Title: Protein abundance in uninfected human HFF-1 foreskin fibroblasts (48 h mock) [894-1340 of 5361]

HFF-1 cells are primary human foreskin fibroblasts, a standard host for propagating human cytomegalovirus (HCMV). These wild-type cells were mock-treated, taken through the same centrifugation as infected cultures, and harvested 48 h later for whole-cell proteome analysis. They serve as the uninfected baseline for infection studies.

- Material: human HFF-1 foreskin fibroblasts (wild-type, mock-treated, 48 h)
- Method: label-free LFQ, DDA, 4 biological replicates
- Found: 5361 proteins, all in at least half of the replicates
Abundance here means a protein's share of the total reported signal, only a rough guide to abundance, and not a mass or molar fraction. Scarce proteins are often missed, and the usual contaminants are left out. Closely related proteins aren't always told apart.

Gene	Name	Share (ppm)	Found in
ACOT9	Acyl-coenzyme A thioesterase 9, mitochondrial	180	4/4
KPNA4	Importin subunit alpha-3	180	4/4
UQCRC1	Cytochrome b-c1 complex subunit 1, mitochondrial	180	4/4
FARP1	FERM, ARHGEF and pleckstrin domain-containing protein 1	180	4/4
GNAS	Guanine nucleotide-binding protein G(s) subunit alpha isoforms short	180	4/4
SNRPD2	Small nuclear ribonucleoprotein Sm D2	180	4/4
DBNL	Drebrin-like protein	180	4/4
MCM2	DNA replication licensing factor MCM2	180	4/4
MYBBP1A	Myb-binding protein 1A	180	4/4
MMP14	Matrix metalloproteinase-14	180	4/4
COL5A1	Collagen alpha-1(V) chain	180	4/4
CPNE1	Copine-1	180	4/4
MYO1D	Unconventional myosin-Id	180	4/4
ATP6V1B2	V-type proton ATPase subunit B, brain isoform	180	4/4
AK2	Adenylate kinase 2, mitochondrial	180	4/4
NOP2	28S rRNA (cytosine(4447)-C(5))-methyltransferase	180	4/4
EMC1	ER membrane protein complex subunit 1	180	4/4
HMGA1	High mobility group protein HMG-I/HMG-Y	180	4/4
LTA4H	Leukotriene A-4 hydrolase	180	4/4
ECH1	Delta(3,5)-Delta(2,4)-dienoyl-CoA isomerase, mitochondrial	180	4/4
GBF1	Golgi-specific brefeldin A-resistance guanine nucleotide exchange factor 1	180	4/4
CBX3	Chromobox protein homolog 3	180	4/4
DNAJB11	DnaJ homolog subfamily B member 11	180	4/4
SSBP1	Single-stranded DNA-binding protein, mitochondrial	170	4/4
ARL6IP5	PRA1 family protein 3	170	4/4
ADK	Adenosine kinase	170	4/4
ANP32A	Acidic leucine-rich nuclear phosphoprotein 32 family member A	170	4/4
PGM1	Phosphoglucomutase-1	170	4/4
SLC16A3	Monocarboxylate transporter 4	170	4/4
SMARCA5	SWI/SNF-related matrix-associated actin-dependent regulator of chromatin subfamily A member 5	170	4/4
GDI1	Rab GDP dissociation inhibitor alpha	170	4/4
TOR1AIP1	Torsin-1A-interacting protein 1	170	4/4
EIF2S2	Eukaryotic translation initiation factor 2 subunit 2	170	4/4
CSNK2A1/CSNK2A3	Casein kinase II subunit alpha	170	4/4
ITGA5	Integrin alpha-5	170	4/4
TRA2B	Transformer-2 protein homolog beta	170	4/4
PICALM	Phosphatidylinositol-binding clathrin assembly protein	170	4/4
SUB1	Activated RNA polymerase II transcriptional coactivator p15	170	4/4
SUN2	SUN domain-containing protein 2	170	4/4
PAFAH1B1	Platelet-activating factor acetylhydrolase IB subunit beta	170	4/4
SNX1	Sorting nexin-1	170	4/4
EIF5	Eukaryotic translation initiation factor 5	170	4/4
FARSA	Phenylalanine--tRNA ligase alpha subunit	170	4/4
ADD1	Alpha-adducin	170	4/4
HCFC1	Host cell factor 1	170	4/4
COTL1	Coactosin-like protein	170	4/4
CRABP2	Cellular retinoic acid-binding protein 2	170	4/4
PSME2	Proteasome activator complex subunit 2	170	4/4
BSG	Basigin	170	4/4
SRP14	Signal recognition particle 14 kDa protein	170	4/4
TRIOBP	TRIO and F-actin-binding protein	170	4/4
NDUFA9	NADH dehydrogenase [ubiquinone] 1 alpha subcomplex subunit 9, mitochondrial	170	4/4
DYNC1LI1	Cytoplasmic dynein 1 light intermediate chain 1	170	4/4
AIMP1	Aminoacyl tRNA synthase complex-interacting multifunctional protein 1	170	4/4
DNMT1	DNA (cytosine-5)-methyltransferase 1	170	4/4
EIF3G	Eukaryotic translation initiation factor 3 subunit G	170	4/4
TRAP1	Heat shock protein 75 kDa, mitochondrial	170	4/4
AK3	GTP:AMP phosphotransferase AK3, mitochondrial	170	4/4
PGM3	Phosphoacetylglucosamine mutase	170	4/4
CDV3	Protein CDV3 homolog	170	4/4
SARS1	Serine--tRNA ligase, cytoplasmic	170	4/4
ALDH2	Aldehyde dehydrogenase, mitochondrial	170	4/4
FAU	Ubiquitin-like FUBI-ribosomal protein eS30 fusion protein	170	4/4
PARVA	Alpha-parvin	170	4/4
SYNE1	Nesprin-1	170	4/4
LARP1	La-related protein 1	170	4/4
LRRFIP1	Leucine-rich repeat flightless-interacting protein 1	170	4/4
SLC25A1	Tricarboxylate transport protein, mitochondrial	170	4/4
POR	NADPH--cytochrome P450 reductase	170	4/4
PRKACA	cAMP-dependent protein kinase catalytic subunit alpha	170	4/4
PDLIM4	PDZ and LIM domain protein 4	170	4/4
MANF	Mesencephalic astrocyte-derived neurotrophic factor	160	4/4
SRRT	Serrate RNA effector molecule homolog	160	4/4
PDHA1	Pyruvate dehydrogenase E1 component subunit alpha, somatic form, mitochondrial	160	4/4
NAGK	N-acetyl-D-glucosamine kinase	160	4/4
UBA2	SUMO-activating enzyme subunit 2	160	4/4
NDUFS2	NADH dehydrogenase [ubiquinone] iron-sulfur protein 2, mitochondrial	160	4/4
SRM	Spermidine synthase	160	4/4
CPT1A	Carnitine O-palmitoyltransferase 1, liver isoform	160	4/4
AP1M1	AP-1 complex subunit mu-1	160	4/4
CSRP2	Cysteine and glycine-rich protein 2	160	4/4
UAP1	UDP-N-acetylhexosamine pyrophosphorylase	160	4/4
PLXNB2	Plexin-B2	160	4/4
MLEC	Malectin	160	4/4
GGH	Gamma-glutamyl hydrolase	160	4/4
BUB3	Mitotic checkpoint protein BUB3	160	4/4
HINT1	Adenosine 5'-monophosphoramidase HINT1	160	4/4
CNP	2',3'-cyclic-nucleotide 3'-phosphodiesterase	160	4/4
SF1	Splicing factor 1	160	4/4
SH3BGRL3	SH3 domain-binding glutamic acid-rich-like protein 3	160	4/4
SLC1A5	Neutral amino acid transporter B(0)	160	4/4
SRSF7	Serine/arginine-rich splicing factor 7	160	4/4
ROCK2	Rho-associated protein kinase 2	160	4/4
DKC1	H/ACA ribonucleoprotein complex subunit DKC1	160	4/4
FKBP4	Peptidyl-prolyl cis-trans isomerase FKBP4	160	4/4
U2AF1	Splicing factor U2AF 35 kDa subunit	160	4/4
ABCD3	ATP-binding cassette sub-family D member 3	160	4/4
IARS2	Isoleucine--tRNA ligase, mitochondrial	160	4/4
CRYAB	Alpha-crystallin B chain	160	4/4
MYDGF	Myeloid-derived growth factor	160	4/4
TMED2	Transmembrane emp24 domain-containing protein 2	160	4/4
ELOC	Elongin-C	160	4/4
GNS	N-acetylglucosamine-6-sulfatase	160	4/4
TPP1	Tripeptidyl-peptidase 1	160	4/4
NCLN	BOS complex subunit NCLN	160	4/4
BAG3	BAG family molecular chaperone regulator 3	160	4/4
CTSA	Lysosomal protective protein	160	4/4
MOGS	Mannosyl-oligosaccharide glucosidase	160	4/4
ERH	Enhancer of rudimentary homolog	160	4/4
HDAC2	Histone deacetylase 2	160	4/4
RPL34	Large ribosomal subunit protein eL34	160	4/4
RRAS	Ras-related protein R-Ras	150	4/4
BTF3	Transcription factor BTF3	150	4/4
GRPEL1	GrpE protein homolog 1, mitochondrial	150	4/4
TXNL1	Thioredoxin-like protein 1	150	4/4
RNPEP	Aminopeptidase B	150	4/4
AKR1A1	Aldo-keto reductase family 1 member A1	150	4/4
NUP155	Nuclear pore complex protein Nup155	150	4/4
TARDBP	TAR DNA-binding protein 43	150	4/4
POFUT1	GDP-fucose protein O-fucosyltransferase 1	150	4/4
TRAM1	Translocating chain-associated membrane protein 1	150	4/4
YAP1	Transcriptional coactivator YAP1	150	4/4
ARMC9	LisH domain-containing protein ARMC9	150	4/4
BAG2	BAG family molecular chaperone regulator 2	150	4/4
SCCPDH	Saccharopine dehydrogenase-like oxidoreductase	150	4/4
SBDS	Ribosome maturation protein SBDS	150	4/4
INF2	Inverted formin-2	150	4/4
P3H3	Prolyl 3-hydroxylase 3	150	4/4
NEK7	Serine/threonine-protein kinase Nek7	150	4/4
ATXN2L	Ataxin-2-like protein	150	4/4
ACOT7	Cytosolic acyl coenzyme A thioester hydrolase	150	4/4
PRKAR2A	cAMP-dependent protein kinase type II-alpha regulatory subunit	150	4/4
FLOT2	Flotillin-2	150	4/4
ALDH9A1	4-trimethylaminobutyraldehyde dehydrogenase	150	4/4
PCMT1	Protein-L-isoaspartate(D-aspartate) O-methyltransferase	150	4/4
NUDT21	Cleavage and polyadenylation specificity factor subunit 5	150	4/4
RAP1GDS1	Rap1 GTPase-GDP dissociation stimulator 1	150	4/4
MAP1LC3B/MAP1LC3B2	Microtubule-associated protein 1 light chain 3 beta	150	4/4
TRIM25	E3 ubiquitin/ISG15 ligase TRIM25	150	4/4
CRYZ	Quinone oxidoreductase	150	4/4
SARNP	SAP domain-containing ribonucleoprotein	150	4/4
EIF3H	Eukaryotic translation initiation factor 3 subunit H	150	4/4
PGRMC2	Membrane-associated progesterone receptor component 2	150	4/4
TM9SF3	Transmembrane 9 superfamily member 3	150	4/4
CDH2	Cadherin-2	150	4/4
ENAH	Protein enabled homolog	150	4/4
TMEM63A	Mechanosensitive cation channel TMEM63A	150	4/4
PSMD4	26S proteasome non-ATPase regulatory subunit 4	150	4/4
NUP205	Nuclear pore complex protein Nup205	150	4/4
TGFBI	Transforming growth factor-beta-induced protein ig-h3	150	4/4
RSU1	Ras suppressor protein 1	150	4/4
RCN2	Reticulocalbin-2	150	4/4
H1-0	Histone H1.0	150	4/4
SEC13	Protein SEC13 homolog	150	4/4
RBM3	RNA-binding protein 3	150	4/4
ABCF1	ATP-binding cassette sub-family F member 1	150	4/4
SFXN3	Sideroflexin-3	150	4/4
NUTF2	Nuclear transport factor 2	150	4/4
S100A16	Protein S100-A16	150	4/4
GNA11	Guanine nucleotide-binding protein subunit alpha-11	150	4/4
DYNLRB1	Dynein light chain roadblock-type 1	150	4/4
SH3GL1	Endophilin-A2	150	4/4
PRPS1/PRPS1L1	Ribose-phosphate pyrophosphokinase 1	150	4/4
AHNAK2	Protein AHNAK2	150	4/4
ATP2B1	Plasma membrane calcium-transporting ATPase 1	150	4/4
GSR	Glutathione reductase, mitochondrial	150	4/4
ZMPSTE24	CAAX prenyl protease 1 homolog	150	4/4
SUCLA2	Succinate--CoA ligase [ADP-forming] subunit beta, mitochondrial	140	4/4
IFITM3	Interferon-induced transmembrane protein 3	140	4/4
SUCLG2	Succinate--CoA ligase [GDP-forming] subunit beta, mitochondrial	140	4/4
RPL30	Large ribosomal subunit protein eL30	140	4/4
ZC3HAV1	Zinc finger CCCH-type antiviral protein 1	140	4/4
NAA15	N-alpha-acetyltransferase 15, NatA auxiliary subunit	140	4/4
FTL	Ferritin light chain	140	4/4
STAU1	Double-stranded RNA-binding protein Staufen homolog 1	140	4/4
VPS26A	Vacuolar protein sorting-associated protein 26A	140	4/4
TBL2	Transducin beta-like protein 2	140	4/4
GLO1	Lactoylglutathione lyase	140	4/4
LAMTOR1	Ragulator complex protein LAMTOR1	140	4/4
SCFD1	Sec1 family domain-containing protein 1	140	4/4
EDC4	Enhancer of mRNA-decapping protein 4	140	4/4
GOLGA3	Golgin subfamily A member 3	140	4/4
USP9X	Ubiquitin carboxyl-terminal hydrolase 9X	140	4/4
EIF6	Eukaryotic translation initiation factor 6	140	4/4
TOP2B	DNA topoisomerase 2-beta	140	4/4
PDCD11	Protein RRP5 homolog	140	4/4
VASN	Vasorin	140	4/4
CYCS	Cytochrome c	140	4/4
GORASP2	Golgi reassembly-stacking protein 2	140	4/4
SMC4	Structural maintenance of chromosomes protein 4	140	4/4
TMEM214	Transmembrane protein 214	140	4/4
CDC5L	Cell division cycle 5-like protein	140	4/4
EIF4A2	Eukaryotic initiation factor 4A-II	140	4/4
DNAJA2	DnaJ homolog subfamily A member 2	140	4/4
DYNC1I2	Cytoplasmic dynein 1 intermediate chain 2	140	4/4
HEXA	Beta-hexosaminidase subunit alpha	140	4/4
PXN	Paxillin	140	4/4
ELOB	Elongin-B	140	4/4
ABCF2	ATP-binding cassette sub-family F member 2	140	4/4
RALA	Ras-related protein Ral-A	140	4/4
STAT3	Signal transducer and activator of transcription 3	140	4/4
CYB5R1	NADH-cytochrome b5 reductase 1	140	4/4
COL18A1	Collagen alpha-1(XVIII) chain	140	4/4
EHD4	EH domain-containing protein 4	140	4/4
ACAA1	3-ketoacyl-CoA thiolase, peroxisomal	140	4/4
SDF4	45 kDa calcium-binding protein	140	4/4
ARL8B	ADP-ribosylation factor-like protein 8B	140	4/4
DNAJA1	DnaJ homolog subfamily A member 1	140	4/4
TOP2A	DNA topoisomerase 2-alpha	140	4/4
NMT1	Glycylpeptide N-tetradecanoyltransferase 1	140	4/4
NSFL1C	NSFL1 cofactor p47	140	4/4
UBQLN2	Ubiquilin-2	140	4/4
EGFR	Epidermal growth factor receptor	140	4/4
LAMP2	Lysosome-associated membrane glycoprotein 2	140	4/4
MAP2K2	Dual specificity mitogen-activated protein kinase kinase 2	140	4/4
RER1	Protein RER1	140	4/4
SNRPE	Small nuclear ribonucleoprotein E	130	3/4
GET3	ATPase GET3	130	4/4
RHOA	Transforming protein RhoA	130	4/4
IGF2R	Cation-independent mannose-6-phosphate receptor	130	4/4
SERPINE2	Glia-derived nexin	130	4/4
UQCRFS1/UQCRFS1P1	Cytochrome b-c1 complex subunit Rieske, mitochondrial	130	4/4
TXLNA	Alpha-taxilin	130	4/4
TXNDC12	Thioredoxin domain-containing protein 12	130	4/4
TCIRG1	V-type proton ATPase 116 kDa subunit a 3	130	4/4
IQGAP3	Ras GTPase-activating-like protein IQGAP3	130	4/4
NAT10	RNA cytidine acetyltransferase	130	4/4
FDXR	NADPH:adrenodoxin oxidoreductase, mitochondrial	130	4/4
PSMB3	Proteasome subunit beta type-3	130	4/4
CPNE3	Copine-3	130	4/4
LUZP1	Leucine zipper protein 1	130	4/4
IGF2BP3	Insulin-like growth factor 2 mRNA-binding protein 3	130	4/4
SUCLG1	Succinate--CoA ligase [ADP/GDP-forming] subunit alpha, mitochondrial	130	4/4
PAPSS1	Bifunctional 3'-phosphoadenosine 5'-phosphosulfate synthase 1	130	4/4
CNOT1	CCR4-NOT transcription complex subunit 1	130	4/4
LMOD1	Leiomodin-1	130	4/4
NAPA	Alpha-soluble NSF attachment protein	130	4/4
RDX	Radixin	130	4/4
GRHPR	Glyoxylate reductase/hydroxypyruvate reductase	130	4/4
JPT1	Jupiter microtubule associated homolog 1	130	4/4
GPC1	Glypican-1	130	4/4
CMPK1	UMP-CMP kinase	130	4/4
ALDH1B1	Aldehyde dehydrogenase X, mitochondrial	130	4/4
USP7	Ubiquitin carboxyl-terminal hydrolase 7	130	4/4
EWSR1	RNA-binding protein EWS	130	4/4
RO60	RNA-binding protein RO60	130	4/4
PPP1R7	Protein phosphatase 1 regulatory subunit 7	130	4/4
DNAJC8	DnaJ homolog subfamily C member 8	130	4/4
LOXL2	Lysyl oxidase homolog 2	130	4/4
PPP1CB	Serine/threonine-protein phosphatase PP1-beta catalytic subunit	130	4/4
GLG1	Golgi apparatus protein 1	130	4/4
EIF2AK2	Interferon-induced, double-stranded RNA-activated protein kinase	130	4/4
ATP13A1	Endoplasmic reticulum transmembrane helix translocase	130	4/4
NSUN2	RNA cytosine C(5)-methyltransferase NSUN2	130	4/4
GPS1	COP9 signalosome complex subunit 1	130	4/4
TMEM33	Transmembrane protein 33	130	4/4
GOLGA4	Golgin subfamily A member 4	130	4/4
HGS	Hepatocyte growth factor-regulated tyrosine kinase substrate	130	4/4
COPS6	COP9 signalosome complex subunit 6	130	4/4
TUBB2A	Tubulin beta-2A chain	130	4/4
RANBP1	Ran-specific GTPase-activating protein	130	4/4
RAB3GAP2	Rab3 GTPase-activating protein non-catalytic subunit	130	4/4
CDK1	Cyclin-dependent kinase 1	130	4/4
GOLIM4	Golgi integral membrane protein 4	130	4/4
TBCA	Tubulin-specific chaperone A	130	4/4
CPSF6	Cleavage and polyadenylation specificity factor subunit 6	130	4/4
CAPG	Macrophage-capping protein	130	4/4
COMT	Catechol O-methyltransferase	130	4/4
PSPC1	Paraspeckle component 1	130	4/4
SPATS2L	SPATS2-like protein	130	4/4
AK1	Adenylate kinase isoenzyme 1	130	4/4
DAB2	Disabled homolog 2	130	4/4
FAF2	FAS-associated factor 2	120	4/4
PSMD7	26S proteasome non-ATPase regulatory subunit 7	120	4/4
CLINT1	Clathrin interactor 1	120	4/4
BLVRB	Flavin reductase (NADPH)	120	4/4
FKBP2	Peptidyl-prolyl cis-trans isomerase FKBP2	120	4/4
PNN	Pinin	120	4/4
SDHB	Succinate dehydrogenase [ubiquinone] iron-sulfur subunit, mitochondrial	120	4/4
SNRPA1	U2 small nuclear ribonucleoprotein A'	120	4/4
FAP	Prolyl endopeptidase FAP	120	4/4
XRN2	5'-3' exoribonuclease 2	120	4/4
CCAR1	Cell division cycle and apoptosis regulator protein 1	120	4/4
MTHFD1L	Monofunctional C1-tetrahydrofolate synthase, mitochondrial	120	4/4
SF3A3	Splicing factor 3A subunit 3	120	4/4
YBX3	Y-box-binding protein 3	120	4/4
RBM39	RNA-binding protein 39	120	4/4
ESD	S-formylglutathione hydrolase	120	4/4
GLB1	Beta-galactosidase	120	4/4
SNX3	Sorting nexin-3	120	4/4
NUP214	Nuclear pore complex protein Nup214	120	4/4
ITGA3	Integrin alpha-3	120	4/4
AHSA1	Activator of 90 kDa heat shock protein ATPase homolog 1	120	4/4
UBE2L3/UBE2L5	Ubiquitin-conjugating enzyme E2 L3	120	4/4
RAB8A	Ras-related protein Rab-8A	120	4/4
LSS	Lanosterol synthase	120	4/4
SEC23IP	SEC23-interacting protein	120	4/4
DDX23	Probable ATP-dependent RNA helicase DDX23	120	4/4
TP53BP1	TP53-binding protein 1	120	4/4
RAB18	Ras-related protein Rab-18	120	4/4
MYO5A	Unconventional myosin-Va	120	4/4
MTREX	Exosome RNA helicase MTR4	120	4/4
ERBIN	Erbin	120	4/4
MRPL12	Large ribosomal subunit protein bL12m	120	4/4
IDH3A	Isocitrate dehydrogenase [NAD] subunit alpha, mitochondrial	120	4/4
RRAS2	Ras-related protein R-Ras2	120	4/4
PDIA5	Protein disulfide-isomerase A5	120	4/4
SAE1	SUMO-activating enzyme subunit 1	120	4/4
SNX18	Sorting nexin-18	120	4/4
SAFB	Scaffold attachment factor B1	120	4/4
SNX2	Sorting nexin-2	120	4/4
CEP170	Centrosomal protein of 170 kDa	120	4/4
ATP5MG	ATP synthase F(0) complex subunit g, mitochondrial	120	4/4
PTPN1	Tyrosine-protein phosphatase non-receptor type 1	120	4/4
MYH14	Myosin-14	120	4/4
MBOAT7	Membrane-bound acylglycerophosphatidylinositol O-acyltransferase MBOAT7	120	4/4
VTA1	Vacuolar protein sorting-associated protein VTA1 homolog	120	4/4
CLIP1	CAP-Gly domain-containing linker protein 1	120	4/4
GAA	Lysosomal alpha-glucosidase	120	4/4
GFM1	Elongation factor G, mitochondrial	120	4/4
APEH	Acylamino-acid-releasing enzyme	120	4/4
TFG	Protein TFG	120	4/4
SPECC1L	Cytospin-A	120	4/4
PLBD2	Putative phospholipase B-like 2	120	4/4
NRP1	Neuropilin-1	120	4/4
OXCT1	Succinyl-CoA:3-ketoacid coenzyme A transferase 1, mitochondrial	120	4/4
SNU13	NHP2-like protein 1	120	4/4
CTPS1	CTP synthase 1	120	4/4
PTGR1	Prostaglandin reductase 1	120	4/4
FKBP11	Peptidyl-prolyl cis-trans isomerase FKBP11	120	4/4
CPD	Carboxypeptidase D	120	4/4
APRT	Adenine phosphoribosyltransferase	120	4/4
PRPF6	Pre-mRNA-processing factor 6	120	4/4
SYNPO2	Synaptopodin-2	120	4/4
OPA1	Dynamin-like GTPase OPA1, mitochondrial	120	4/4
ACADM	Medium-chain specific acyl-CoA dehydrogenase, mitochondrial	120	4/4
MYL9	Myosin regulatory light polypeptide 9	120	4/4
COX7A2	Cytochrome c oxidase subunit 7A2, mitochondrial	120	4/4
MYO6	Unconventional myosin-VI	120	4/4
DDX19A/DDX19B	ATP-dependent RNA helicase DDX19A	120	4/4
CYP51A1	Lanosterol 14-alpha demethylase	110	4/4
NDUFS3	NADH dehydrogenase [ubiquinone] iron-sulfur protein 3, mitochondrial	110	4/4
SMC2	Structural maintenance of chromosomes protein 2	110	4/4
AHCYL1	S-adenosylhomocysteine hydrolase-like protein 1	110	4/4
AP1G1	AP-1 complex subunit gamma-1	110	4/4
PRCP	Lysosomal Pro-X carboxypeptidase	110	4/4
CNPY2	Protein canopy homolog 2	110	4/4
DNAJC3	DnaJ homolog subfamily C member 3	110	4/4
SPAG9	C-Jun-amino-terminal kinase-interacting protein 4	110	4/4
ACBD3	Golgi resident protein GCP60	110	4/4
HIBADH	3-hydroxyisobutyrate dehydrogenase, mitochondrial	110	4/4
RBL1	Retinoblastoma-like protein 1	110	4/4
MAN2B1	Lysosomal alpha-mannosidase	110	4/4
NUP98	Nuclear pore complex protein Nup98-Nup96	110	4/4
BAX	Apoptosis regulator BAX	110	4/4
TMEM14C	Transmembrane protein 14C	110	4/4
TRIM4	E3 ubiquitin-protein ligase TRIM4	110	4/4
ETHE1	Persulfide dioxygenase ETHE1, mitochondrial	110	4/4
ANXA7	Annexin A7	110	4/4
TSPO	Translocator protein	110	4/4
CHMP4B	Charged multivesicular body protein 4b	110	4/4
TOR1AIP2	Torsin-1A-interacting protein 2	110	4/4
CTSZ	Cathepsin Z	110	4/4
RNF213	E3 ubiquitin-protein ligase RNF213	110	4/4
TRIP6	Thyroid receptor-interacting protein 6	110	4/4
PRMT5	Protein arginine N-methyltransferase 5	110	4/4
PYGL	Glycogen phosphorylase, liver form	110	4/4
SMARCC2	SWI/SNF complex subunit SMARCC2	110	4/4
CDH11	Cadherin-11	110	4/4
OCIAD1	OCIA domain-containing protein 1	110	4/4
PGM2	Phosphopentomutase	110	4/4
MIA3	Transport and Golgi organization protein 1 homolog	110	4/4
MKI67	Proliferation marker protein Ki-67	110	4/4
EIF4E	Eukaryotic translation initiation factor 4E	110	4/4
PXDN	Peroxidasin homolog	110	4/4
ASCC3	Activating signal cointegrator 1 complex subunit 3	110	4/4
RPS29	Small ribosomal subunit protein uS14	110	4/4
SERPINB1	Leukocyte elastase inhibitor	110	4/4
PFKM	ATP-dependent 6-phosphofructokinase, muscle type	110	4/4
SRP9	Signal recognition particle 9 kDa protein	110	4/4
CD248	Endosialin	110	4/4
DTYMK	Thymidylate kinase	110	4/4
ACAD9	Complex I assembly factor ACAD9, mitochondrial	110	4/4
AP2S1	AP-2 complex subunit sigma	110	4/4
WASHC5	WASH complex subunit 5	110	4/4
TMX1	Thioredoxin-related transmembrane protein 1	110	4/4
CUTA	Protein CutA	110	4/4
SDCBP	Syntenin-1	110	4/4
SPCS3	Signal peptidase complex subunit 3	110	4/4
FHL2	Four and a half LIM domains protein 2	110	4/4
DDX42	ATP-dependent RNA helicase DDX42	110	4/4
DPP3	Dipeptidyl peptidase 3	110	4/4
EHD3	EH domain-containing protein 3	110	4/4
VAPB	Vesicle-associated membrane protein-associated protein B/C	110	4/4
ANO10	Anoctamin-10	110	4/4
ESYT2	Extended synaptotagmin-2	110	4/4
CD59	CD59 glycoprotein	110	4/4
UFD1	Ubiquitin recognition factor in ER-associated degradation protein 1	110	4/4
SNTB2	Beta-2-syntrophin	110	4/4
SEC16A	Protein transport protein Sec16A	110	4/4
CBX5	Chromobox protein homolog 5	110	4/4
MOXD1	DBH-like monooxygenase protein 1	110	4/4
RAB3B	Ras-related protein Rab-3B	110	4/4
PLAA	Phospholipase A-2-activating protein	110	4/4
GALNT2	Polypeptide N-acetylgalactosaminyltransferase 2	110	4/4
DSP	Desmoplakin	110	4/4
ELOVL1	Very long chain fatty acid elongase 1	110	4/4
DAD1	Dolichyl-diphosphooligosaccharide--protein glycosyltransferase subunit DAD1	110	4/4
SON	Protein SON	110	4/4
EIF3J	Eukaryotic translation initiation factor 3 subunit J	110	4/4
RAB23	Ras-related protein Rab-23	110	4/4
CSNK2B	Casein kinase II subunit beta	110	4/4
SWAP70	Switch-associated protein 70	100	4/4
ADSS2	Adenylosuccinate synthetase isozyme 2	100	4/4
SLC38A2	Sodium-coupled neutral amino acid symporter 2	100	4/4
DPM1	Dolichol-phosphate mannosyltransferase subunit 1	100	4/4
EXOC3	Exocyst complex component 3	100	4/4
PFDN6	Prefoldin subunit 6	100	4/4
REXO2	Oligoribonuclease, mitochondrial	100	4/4
FKBP1A	Peptidyl-prolyl cis-trans isomerase FKBP1A	100	4/4
RBPMS	RNA-binding protein with multiple splicing	100	4/4
PTGES3	Prostaglandin E synthase 3	100	4/4
PACSIN2	Protein kinase C and casein kinase substrate in neurons protein 2	100	4/4
PFN2	Profilin-2	100	4/4
WASHC4	WASH complex subunit 4	100	4/4
NDUFB10	NADH dehydrogenase [ubiquinone] 1 beta subcomplex subunit 10	100	4/4
VAMP3	Vesicle-associated membrane protein 3	100	4/4
PRPF40A	Pre-mRNA-processing factor 40 homolog A	100	4/4
SNX9	Sorting nexin-9	100	4/4
LUM	Lumican	100	4/4
ILVBL	2-hydroxyacyl-CoA lyase 2	100	4/4
FADS2	Acyl-CoA 6-desaturase	100	4/4
UBQLN1	Ubiquilin-1	100	4/4
UBTF	Nucleolar transcription factor 1	100	4/4
HSDL2	Hydroxysteroid dehydrogenase-like protein 2	100	4/4
IDH3B	Isocitrate dehydrogenase [NAD] subunit beta, mitochondrial	100	4/4
NUP133	Nuclear pore complex protein Nup133	100	4/4
H6PD	GDH/6PGL endoplasmic bifunctional protein	100	4/4
BRIX1	Ribosome biogenesis protein BRX1 homolog	100	4/4
SKP1	S-phase kinase-associated protein 1	100	4/4
PTPN23	Tyrosine-protein phosphatase non-receptor type 23	100	4/4
PDS5B	Sister chromatid cohesion protein PDS5 homolog B	100	4/4
RPL38	Large ribosomal subunit protein eL38	100	4/4
PAFAH1B2	Platelet-activating factor acetylhydrolase IB subunit alpha2	100	4/4
CARM1	Histone-arginine methyltransferase CARM1	100	4/4
STT3B	Dolichyl-diphosphooligosaccharide--protein glycosyltransferase subunit STT3B	100	4/4
PPP3CA	Protein phosphatase 3 catalytic subunit alpha	100	4/4